== Sus scrofa EIF1AX (Eukaryotic translation initiation factor 4C) ==

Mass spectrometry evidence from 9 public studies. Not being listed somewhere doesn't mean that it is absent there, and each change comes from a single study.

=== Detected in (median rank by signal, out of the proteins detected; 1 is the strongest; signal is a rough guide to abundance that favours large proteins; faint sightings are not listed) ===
* pancreas; no. 530 of 6000 (1 study)
* duodenum; no. 470 of 3500 (1 study)
* jejunum; no. 700 of 3500 (1 study)
* peripheral blood mononuclear cells; no. 820 of 2800 (1 study)
* skeletal muscle; no. 920 of 3000 (1 study)
* lung; no. 1300 of 4200 (2 studies, 1200 to 1400)
* stomach pylorus; no. 1300 of 3000 (1 study)
* jejunum; no. 870 of 1300 (1 study)
* airway leukocytes; no. 1300 of 2400 (1 study)
* longissimus dorsi muscle; no. 2300 of 5100 (1 study)
* cecum; no. 2200 of 3500 (1 study)
* cerebral cortex; no. 2900 of 4600 (1 study)

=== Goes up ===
* longissimus dorsi muscle of small-body Lijiang pigs; 6 months vs 0 months old, small-body Lijiang pigs: 1.8× (n=3)